# PPP1R35 Protein phosphatase 1 regulatory subunit 35 in Homo sapiens

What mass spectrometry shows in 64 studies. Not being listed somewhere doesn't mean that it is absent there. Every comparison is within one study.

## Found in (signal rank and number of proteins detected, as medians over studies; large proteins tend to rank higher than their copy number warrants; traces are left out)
germinal vesicle oocytes | no. 2700 of 6000 (1 study)
foreskin fibroblasts | no. 3700 of 8800 (1 study)
prostate cancer cells | no. 3900 of 9600 (1 study)
cultured breast cell line | no. 3500 of 6900 (1 study)
EBC-1 cells | no. 3700 of 7100 (1 study)
RC-K8 cells | no. 4200 of 7800 (1 study)
2-cell embryo | no. 4000 of 6100 (1 study)
A549 cells | no. 4700 of 8000 (3 studies, 3600 to 4900)
K562 cells | no. 4500 of 7400 (6 studies, 2900 to 5700)
Jurkat cells | no. 4800 of 8300 (2 studies, 4000 to 5600)
induced pluripotent stem cells | no. 5200 of 9600 (3 studies, 4300 to 6400)
HCT116 cells | no. 4900 of 8300 (2 studies, 3800 to 6100)
MIA PaCa-2 cells | no. 4600 of 7300 (2 studies, 3500 to 5800)
U2OS cells | no. 5100 of 8700 (1 study)
Huh7 cells | no. 4600 of 7200 (1 study)
U1 cells (Homo sapiens with Human immunodeficiency virus 1) | no. 4400 of 6400 (1 study)
SK-MEL-2 cells | no. 4500 of 6600 (1 study)
MV4-11 cells | no. 4800 of 7400 (1 study)
RKO cells | no. 4800 of 7300 (1 study)
HEK293 cells | no. 5700 of 9900 (2 studies, 4700 to 6700)
HEK293T cells | no. 5200 of 8300 (6 studies, 1200 to 6600)
embryonic stem cells | no. 5200 of 8100 (2 studies, 5000 to 5400)
KBM-7 cells | no. 5100 of 7500 (1 study)
lymphoma cell lines | no. 5600 of 9100 (1 study)
HMC3 cells | no. 5300 of 8200 (1 study)
MEL202 R625G-DEG cells | no. 5200 of 7900 (1 study)
LP-1 cells | no. 5300 of 8100 (1 study)
GAMG cells | no. 5100 of 7400 (1 study)
PANC-1 cells | no. 5700 of 8400 (1 study)
embryoid bodies | no. 6600 of 9500 (1 study)
LS180 cells | no. 7500 of 11000 (1 study)

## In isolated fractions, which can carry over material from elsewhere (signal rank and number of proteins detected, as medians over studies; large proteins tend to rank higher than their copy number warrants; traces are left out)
KE-37 cells, centrosomes | no. 670 of 3000 (1 study)

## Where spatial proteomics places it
nucleus (UniProt gives cytoplasm and cytoskeleton) | U2OS cells

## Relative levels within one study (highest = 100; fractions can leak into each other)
haematopoietic and lymphoid cancer cell lines 100, autonomic ganglia cancer cell lines 56, bone cancer cell lines 54, skin cancer cell lines 51, down to biliary tract cancer cell lines 23
BT-549 cells 100, SUM185PE cells 84, MDA-MB-231 cells 82, HCC1937 cells 74, down to HCC2157 cells 50

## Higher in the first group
auxin-induced UPF1 depletion (15 h) vs DMSO, in human HCT116 cells with auxin-inducible degron-tagged UPF1: 2.1x (n=5)
auxin-induced UPF1 depletion (18 h) vs DMSO, in human HCT116 cells with auxin-inducible degron-tagged UPF1: 1.8x (n=5)
auxin-induced UPF1 depletion (24 h) vs DMSO, in human HCT116 cells with auxin-inducible degron-tagged UPF1: 2.9x (n=4)
MLN4924 vs DMSO in complete medium, in human HEK293T cells: 2.1x (n=4)
MLN4924 vs DMSO in cysteine-free medium, in human HEK293T cells: 2.3x (n=4)
8 uM Bortezomib (4 h) vs untreated, senescent cells, in human IMR90 lung fibroblasts: 1.6x (n=4)
iPSC 201B7 vs parental dermal fibroblasts, in human induced pluripotent stem cells 201B7 vs human dermal fibroblasts HDF1388 in culture: quantified only in iPSC (n=3)
long-term estrogen deprivation vs parental regular medium, in human MCF7 breast cancer cells: 3.7x (n=3)
radioresistant vs parental (radiosensitive), in human MDA-MB-231 triple-negative breast cancer cells: 1.9x (n=3)

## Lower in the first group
6 Gy irradiation (48 h) vs untreated, in PBRM1 knockout cells, in human 1BR3-hTERT immortalized fibroblasts: 1.8x (n=2)
covalent PIN1 inhibitor CL41 vs DMSO, in cultured human cells: 1.4x (n=2)
CB039 (24 h) vs DMSO, in human HCT-116 colon cancer cells: 3.2x (n=4)
CB093 (24 h) vs DMSO, in human HCT-116 colon cancer cells: 2.8x (n=4)
indisulam (24 h) vs DMSO, in human HCT116 cells: 3.2x (n=6)
hypoxia (1% O2, 1 week) vs normoxia (21% O2), in human HEK293 wild-type cells: 2.2x (n=3)
DMAG-17 (3 days) vs untreated, in proliferative early-passage human IMR90 lung fibroblasts: quantified only in untreated (n=3)
day 3 of neuronal differentiation vs undifferentiated iPSCs, in human KOLF2.1J iPSCs differentiated into neurons in culture: 1.7x (n=5)
day 7 of neuronal differentiation vs undifferentiated iPSCs, in human KOLF2.1J iPSCs differentiated into neurons in culture: 4.1x (n=5)
day 10 of neuronal differentiation vs undifferentiated iPSCs, in human KOLF2.1J iPSCs differentiated into neurons in culture: 3.7x (n=5)
day 14 of neuronal differentiation vs undifferentiated iPSCs, in human KOLF2.1J iPSCs differentiated into neurons in culture: quantified only in day 0 (n=5); this study has 2 more such comparisons
day 7 of differentiation vs day 0 iPSCs, in human Ff-I01 iPSCs differentiated into hepatocyte-like cells in 2D culture: 2.4x (n=3)
day 9 of differentiation vs day 0 iPSCs, in human Ff-I01 iPSCs differentiated into hepatocyte-like cells in 2D culture: 3.4x (n=3)
day 11 of differentiation vs day 0 iPSCs, in human Ff-I01 iPSCs differentiated into hepatocyte-like cells in 2D culture: 2.6x (n=3)
day 13 of differentiation vs day 0 iPSCs, in human Ff-I01 iPSCs differentiated into hepatocyte-like cells in 2D culture: 3.4x (n=3)
day 21 of differentiation vs day 0 iPSCs, in human Ff-I01 iPSCs differentiated into hepatocyte-like cells in 2D culture: 3.9x (n=3)
WEHI-092 (6 h) vs DMSO, in human MDA-MB-231 breast cancer cells: 1.5x (n=5)
radioresistant OE33R vs parental radiosensitive OE33P, in human OE33 oesophageal adenocarcinoma cells: 1.7x (n=4)
PRLX-93936 (500 nM, 10 h) vs DMSO, in human PANC-1 pancreatic cancer cells: 2.3x (n=3)
RMC-7977 (168 h) vs DMSO, in human PANC-1 pancreatic cancer cells: 2.6x (n=3)
differentiated vs undifferentiated, wild type, in human SH-SY5Y neuroblastoma cells: quantified only in Undiff WT (n=3)
hypoxia vs normoxia, both at pH 6.4, in human SW1222 colorectal cancer cells: 2.2x (n=3)

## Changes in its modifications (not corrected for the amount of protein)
S47 phosphorylation (Q8TAP8): 10% serum (10 min) vs untreated, in human DLD-1 cells: 240x lower (n=4)
S47 phosphorylation (Q8TAP8): Salmonella infection (30 min) vs uninfected, in human HCT116 cells: 2.1x lower (n=3)
S47 phosphorylation (Q8TAP8): 10% serum (10 min) vs untreated, in human ML-1 cells: 2x lower (n=4)
S47 phosphorylation (Q8TAP8): cisplatin for 24 h vs untreated, V5 control cells, in human OVCAR5 ovarian cancer cells: 3.4x higher (n=4)
S47 phosphorylation (Q8TAP8): cisplatin for 24 h vs untreated, V5-CT45 cells, in human OVCAR5 ovarian cancer cells: 4.8x higher (n=4)
S52 phosphorylation (Q8TAP8): CRP-XL (10 µg/ml, 5 min) vs resting, in washed blood platelets from healthy adult volunteers: 1.5x lower (n=5)
S52 phosphorylation (Q8TAP8): Salmonella infection (30 min) vs uninfected, in human HCT116 cells: 2.5x lower (n=3)
S52 phosphorylation (Q8TAP8): Salmonella infection (2 h) vs uninfected, in human HCT116 cells: 1.9x lower (n=3)
S52 phosphorylation (Q8TAP8): calcium ionophore-derived EVs (30 min) vs PBS, in human HMEC-1 microvascular endothelial cells: 1.8x lower (n=3)
S52 phosphorylation (Q8TAP8): USP7 inhibitor (2 h) vs untreated, in human retinal pigment epithelial cells: 1.4x higher (n=3)
S52 phosphorylation (Q8TAP8): USP7 inhibitor (4 h) vs untreated, in human retinal pigment epithelial cells: 2.1x higher (n=2)
S52 phosphorylation (Q8TAP8): okadaic acid vs untreated, in human retinal pigment epithelial cells: 1.3x lower (n=3)
S52 phosphorylation (Q8TAP8): DYRK1A(WT)-SFB overexpression vs parental, in human RPE-1 retinal pigment epithelial cells: 1.4x lower (n=4)
S87 phosphorylation (Q8TAP8): MRTX1257 (24 h) vs DMSO, in human NCI-H358 lung cancer cells: 1.4x lower (n=4)
S87 phosphorylation (Q8TAP8): MRTX1257 (24 h) vs DMSO, in human MIA PaCa-2 pancreatic cancer cells: 1.4x lower (n=4)